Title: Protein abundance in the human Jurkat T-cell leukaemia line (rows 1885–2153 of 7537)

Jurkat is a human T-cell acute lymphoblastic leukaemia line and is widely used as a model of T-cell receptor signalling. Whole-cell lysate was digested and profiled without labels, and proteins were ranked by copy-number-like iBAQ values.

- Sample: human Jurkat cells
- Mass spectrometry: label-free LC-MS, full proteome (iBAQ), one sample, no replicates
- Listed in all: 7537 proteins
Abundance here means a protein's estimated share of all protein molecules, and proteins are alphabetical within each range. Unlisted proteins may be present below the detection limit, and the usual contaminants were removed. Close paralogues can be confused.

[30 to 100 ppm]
ABHD11 (sn-1-specific diacylglycerol lipase ABHD11); ABRACL (Costars family protein ABRACL); ACBD7 (Acyl-CoA-binding domain-containing protein 7); ACOT8 (Acyl-coenzyme A thioesterase 8); ACSL3 (Fatty acid CoA ligase Acsl3); ADISSP (Adipose-secreted signaling protein); ADO (2-aminoethanethiol dioxygenase); AGL (Glycogen debranching enzyme); ALG5 (Dolichyl-phosphate beta-glucosyltransferase); ANAPC7 (Anaphase-promoting complex subunit 7); ANXA4 (Annexin A4).
AP3M1 (AP-3 complex subunit mu-1); ARF5 (ADP-ribosylation factor 5); ARFIP2 (Arfaptin-2); ARPP19 (cAMP-regulated phosphoprotein 19); ATF3 (Cyclic AMP-dependent transcription factor ATF-3); ATP2A3 (Sarcoplasmic/endoplasmic reticulum calcium ATPase 3); BLOC1S5 (Biogenesis of lysosome-related organelles complex 1 subunit 5); BRI3BP (BRI3-binding protein); C11orf54 (Ester hydrolase C11orf54); CALU (Calumenin); CBL (E3 ubiquitin-protein ligase CBL).
CCDC22 (Coiled-coil domain-containing protein 22); CCDC43 (Coiled-coil domain-containing protein 43); CCNB1 (G2/mitotic-specific cyclin-B1); CD38 (ADP-ribosyl cyclase/cyclic ADP-ribose hydrolase 1); CDC123 (Translation initiation factor eIF2 assembly protein); CDKN2D (Cyclin-dependent kinase 4 inhibitor D); CEPT1 (Choline/ethanolaminephosphotransferase 1); CHAF1B (Chromatin assembly factor 1 subunit B); CHMP3 (Charged multivesicular body protein 3); CLASP2 (CLIP-associating protein 2); CNOT1 (CCR4-NOT transcription complex subunit 1).
CNOT9 (CCR4-NOT transcription complex subunit 9); COLGALT1 (Procollagen galactosyltransferase 1); COMMD9 (COMM domain-containing protein 9); COPS7A (COP9 signalosome complex subunit 7a); CPSF1 (Cleavage and polyadenylation specificity factor subunit 1); CPSF4 (Cleavage and polyadenylation specificity factor subunit 4); CSNK1A1 (Casein kinase I isoform alpha); CTNNBL1 (Beta-catenin-like protein 1); CUL1 (Cullin-1); CUL3 (Cullin-3); CUL4A (Cullin-4A).
CUL5 (Cullin-5); CWF19L1 (CWF19-like protein 1); DCTN6 (Dynactin subunit 6); DCUN1D1 (DCN1-like protein 1); DCUN1D5 (DCN1-like protein 5); DDAH1 (N(G),N(G)-dimethylarginine dimethylaminohydrolase 1); DERPC (Decreased expression in renal and prostate cancer protein); DFFA (DNA fragmentation factor subunit alpha); DHFR (Dihydrofolate reductase); DHX16 (Pre-mRNA-splicing factor ATP-dependent RNA helicase DHX16); DHX30 (ATP-dependent RNA helicase DHX30).
DIMT1 (Dimethyladenosine transferase); DNAAF10 (Dynein axonemal assembly factor 10); DNAJC2 (DnaJ homolog subfamily C member 2); DYNC1I2 (Cytoplasmic dynein 1 intermediate chain 2); EBP (3-beta-hydroxysteroid-Delta(8),Delta(7)-isomerase); EDC3 (Enhancer of mRNA-decapping protein 3); EEFSEC (Selenocysteine-specific elongation factor); ELP1 (Elongator complex protein 1); ELP3 (Elongator complex protein 3); EMC3 (ER membrane protein complex subunit 3); EMC7 (Endoplasmic reticulum membrane protein complex subunit 7).
ENSA (Alpha-endosulfine); EXOC7 (Exocyst complex component 7); EXOSC10 (Exosome complex component 10); EXOSC2 (Exosome complex component RRP4); FAM114A2 (Protein FAM114A2); FMNL1 (Formin-like protein 1); FTO (Alpha-ketoglutarate-dependent dioxygenase FTO); FTSJ3 (pre-rRNA 2'-O-ribose RNA methyltransferase FTSJ3); GABPB1 (GA-binding protein subunit beta-1); GATAD2B (Transcriptional repressor p66-beta); GIMAP1 (GTPase IMAP family member 1).
GIT1 (ARF GTPase-activating protein GIT1); GIT2 (ARF GTPase-activating protein GIT2); GLG1 (Golgi apparatus protein 1); GNAQ (Guanine nucleotide-binding protein G(q) subunit alpha); GNE (Bifunctional UDP-N-acetylglucosamine 2-epimerase/N-acetylmannosamine kinase); GNL3 (Guanine nucleotide-binding protein-like 3); GOSR1 (Golgi SNAP receptor complex member 1); GOSR2 (Golgi SNAP receptor complex member 2); GPKOW (G-patch domain and KOW motifs-containing protein); GRK6 (G protein-coupled receptor kinase 6); GTF2A1 (Transcription initiation factor IIA subunit 1).
GTF2A2 (Transcription initiation factor IIA subunit 2); GTF3C5 (General transcription factor 3C polypeptide 5); GTPBP1 (GTP-binding protein 1); GYS1 (Glycogen [starch] synthase, muscle); HEXA (Beta-hexosaminidase subunit alpha); HEXB (Beta-hexosaminidase subunit beta); HIBCH (3-hydroxyisobutyryl-CoA hydrolase, mitochondrial); HLTF (Helicase-like transcription factor); HNRNPUL2 (Heterogeneous nuclear ribonucleoprotein U-like protein 2); HSPB8 (Heat shock protein beta-8); HTATSF1 (17S U2 SnRNP complex component HTATSF1).
HVCN1 (Voltage-gated hydrogen channel 1); ILK (Scaffold protein ILK); INO80E (INO80 complex subunit E); IWS1 (Protein IWS1 homolog); KIAA1143 (Uncharacterized protein KIAA1143); KIF4A (Chromosome-associated kinesin KIF4A); KPNA4 (Importin subunit alpha-3); LAMTOR1 (Ragulator complex protein LAMTOR1); LAMTOR2 (Ragulator complex protein LAMTOR2); LDB1 (LIM domain-binding protein 1); LGALS1 (Galectin-1).
LGALS3BP (Galectin-3-binding protein); LIG3 (DNA ligase 3); LPP (Lipoma-preferred partner); LRBA (Lipopolysaccharide-responsive and beige-like anchor protein); LYSMD2 (LysM and putative peptidoglycan-binding domain-containing protein 2); MAGED1 (Melanoma-associated antigen D1); MAGED2 (Melanoma-associated antigen D2); MAPK9 (Mitogen-activated protein kinase 9); MB (Myoglobin); MCMBP (Mini-chromosome maintenance complex-binding protein); MED18 (Mediator of RNA polymerase II transcription subunit 18).
MED30 (Mediator of RNA polymerase II transcription subunit 30); METTL16 (RNA N(6)-adenosine-methyltransferase METTL16); METTL3 (N(6)-adenosine-methyltransferase catalytic subunit METTL3); MFAP1 (Microfibrillar-associated protein 1); MGST1 (Microsomal glutathione S-transferase 1); MIX23 (Protein MIX23); MMAA (Methylmalonic aciduria type A protein, mitochondrial); MND1 (Meiotic nuclear division protein 1 homolog); MOGS (Mannosyl-oligosaccharide glucosidase); MPI (Mannose-6-phosphate isomerase); MRE11 (Double-strand break repair protein MRE11).
MRGBP (MRG/MORF4L-binding protein); MRPL17 (Large ribosomal subunit protein bL17m); MRPL20 (Large ribosomal subunit protein bL20m); MRPL48 (Large ribosomal subunit protein mL48); MRPS16 (Small ribosomal subunit protein bS16m); MRPS27 (Small ribosomal subunit protein mS27); MRPS31 (Small ribosomal subunit protein mS31); MRPS35 (Small ribosomal subunit protein mS35); MTHFD1L (Monofunctional C1-tetrahydrofolate synthase, mitochondrial); MVB12A (Multivesicular body subunit 12A); NAGK (N-acetyl-D-glucosamine kinase).
NARS2 (Asparaginyl-tRNA synthetase); NDUFS6 (NADH dehydrogenase [ubiquinone] iron-sulfur protein 6, mitochondrial); NECAP2 (Adaptin ear-binding coat-associated protein 2); NELFB (Negative elongation factor B); NELFCD (Negative elongation factor C/D); NFKB1 (Nuclear factor NF-kappa-B p105 subunit); NIF3L1 (NIF3-like protein 1); NOB1 (RNA-binding protein NOB1); NOMO2/NOMO3 (BOS complex subunit NOMO2); NPLOC4 (Nuclear protein localization protein 4 homolog); NPM3 (Nucleoplasmin-3).
NR2C2AP (Nuclear receptor 2C2-associated protein); NRBP1 (Nuclear receptor-binding protein); NSDHL (Sterol-4-alpha-carboxylate 3-dehydrogenase, decarboxylating); NT5C2 (Cytosolic purine 5'-nucleotidase); NUCB1 (Nucleobindin-1); NUDCD3 (NudC domain-containing protein 3); NUFIP2 (FMR1-interacting protein NUFIP2); OCIAD2 (OCIA domain-containing protein 2); ORC2 (Origin recognition complex subunit 2); OSTF1 (Osteoclast-stimulating factor 1); PAK4 (Serine/threonine-protein kinase PAK 4).
PAWR (PRKC apoptosis WT1 regulator protein); PBK (Lymphokine-activated killer T-cell-originated protein kinase); PC (Pyruvate carboxylase, mitochondrial); PCK2 (Phosphoenolpyruvate carboxykinase [GTP], mitochondrial); PCYT1A (Choline-phosphate cytidylyltransferase A); PDCD2L (Programmed cell death protein 2-like); PDCL3 (Phosducin-like protein 3); PDGFRB (Platelet-derived growth factor receptor beta); PDLIM2 (PDZ and LIM domain protein 2); PDXDC1 (Pyridoxal-dependent decarboxylase domain-containing protein 1); PECAM1 (Platelet endothelial cell adhesion molecule).
PELO (Protein pelota homolog); PFDN4 (Prefoldin subunit 4); PGAM5 (Serine/threonine-protein phosphatase PGAM5, mitochondrial); PIH1D1 (PIH1 domain-containing protein 1); PLS3 (Plastin-3); POLD3 (DNA polymerase delta subunit 3); POLR2H (DNA-directed RNA polymerases I, II, and III subunit RPABC3); POLR2J/POLR2J2/POLR2J3 (DNA-directed RNA polymerase II subunit RPB11-a); PPP4R2 (Serine/threonine-protein phosphatase 4 regulatory subunit 2); PRIM2 (DNA primase large subunit); PSMD10 (26S proteasome non-ATPase regulatory subunit 10).
PTBP3 (Polypyrimidine tract-binding protein 3); PTCD3 (Small ribosomal subunit protein mS39); PTER (N-acetyltaurine hydrolase); PTP4A2 (Protein tyrosine phosphatase type IVA 2); PTPN7 (Tyrosine-protein phosphatase non-receptor type 7); PYCR3 (Pyrroline-5-carboxylate reductase 3); PYGB (Glycogen phosphorylase, brain form); QPRT (Nicotinate-nucleotide pyrophosphorylase [carboxylating]); RAB2B (Ras-related protein Rab-2B); RAB4B (Ras-related protein Rab-4B); RABL6 (Rab-like protein 6).
RANGRF (Ran guanine nucleotide release factor); RBPJ (Recombining binding protein suppressor of hairless); REL (Proto-oncogene c-Rel); RELA (Transcription factor p65); RNF181 (E3 ubiquitin-protein ligase RNF181); RNF40 (E3 ubiquitin-protein ligase BRE1B); ROCK1 (Rho-associated protein kinase 1); RRP1B (Ribosomal RNA processing protein 1 homolog B); RTCA (RNA 3'-terminal phosphate cyclase); RUFY1 (RUN and FYVE domain-containing protein 1); SAP30 (Histone deacetylase complex subunit SAP30).
SAP30BP (SAP30-binding protein); SATB1 (DNA-binding protein SATB1); SDR39U1 (Epimerase family protein SDR39U1); SELENBP1 (Methanethiol oxidase); SERPINB1 (Leukocyte elastase inhibitor); SERPINB6 (Serpin B6); SH3GL1 (Endophilin-A2); SHPK (Sedoheptulokinase); SIN3A (Paired amphipathic helix protein Sin3a); SLC16A1 (Monocarboxylate transporter 1); SLC25A1 (Tricarboxylate transport protein, mitochondrial).
SLC25A6 (ADP/ATP translocase 3); SLC7A5 (Large neutral amino acids transporter small subunit 1); SMARCA5 (SWI/SNF-related matrix-associated actin-dependent regulator of chromatin subfamily A member 5); SOD2 (Superoxide dismutase [Mn], mitochondrial); SPTLC1 (Serine palmitoyltransferase 1); SQOR (Sulfide:quinone oxidoreductase, mitochondrial); SREK1 (Splicing regulatory glutamine/lysine-rich protein 1); SRPK2 (SRSF protein kinase 2); SRPRA (Signal recognition particle receptor subunit alpha); STAT5B (Signal transducer and activator of transcription 5B); STT3B (Dolichyl-diphosphooligosaccharide--protein glycosyltransferase subunit STT3B).
STXBP3 (Syntaxin-binding protein 3); SUDS3 (Sin3 histone deacetylase corepressor complex component SDS3); SYMPK (Symplekin); SYNJ2BP (Synaptojanin-2-binding protein); TAF8 (Transcription initiation factor TFIID subunit 8); TCF12 (Transcription factor 12); TCF7 (Transcription factor 7); THEM6 (Protein THEM6); TIMM8A (Mitochondrial import inner membrane translocase subunit Tim8 A); TIPIN (TIMELESS-interacting protein); TK1 (Thymidine kinase, cytosolic).
TLE3 (Transducin-like enhancer protein 3); TM9SF4 (Transmembrane 9 superfamily member 4); TMA16 (Translation machinery-associated protein 16); TMED8 (Protein TMED8); TMX2 (Thioredoxin-related transmembrane protein 2); TNPO3 (Transportin-3); TOMM40 (Mitochondrial import receptor subunit TOM40 homolog); TOP2B (DNA topoisomerase 2-beta); TRAPPC6A (Trafficking protein particle complex subunit 6A); TRMT6 (tRNA (adenine(58)-N(1))-methyltransferase non-catalytic subunit TRM6); TTC4 (Tetratricopeptide repeat protein 4).
TUSC3 (Dolichyl-diphosphooligosaccharide--protein glycosyltransferase subunit TUSC3); UBAP2 (Ubiquitin-associated protein 2); UBE2D1/UBE2D4 (Ubiquitin-conjugating enzyme E2 D1); UBE4A (Ubiquitin conjugation factor E4 A); UBR4 (E3 ubiquitin-protein ligase UBR4); UHRF1 (E3 ubiquitin-protein ligase UHRF1); UNC119B (Protein unc-119 homolog B); UQCRFS1/UQCRFS1P1 (Cytochrome b-c1 complex subunit Rieske, mitochondrial); UXT (Protein UXT); VAV3 (Guanine nucleotide exchange factor VAV3); VPS18 (Vacuolar protein sorting-associated protein 18 homolog).
VPS25 (Vacuolar protein-sorting-associated protein 25); VPS26A (Vacuolar protein sorting-associated protein 26A); WAS (Actin nucleation-promoting factor WAS); YIF1B (Protein YIF1B); ZFAND6 (AN1-type zinc finger protein 6).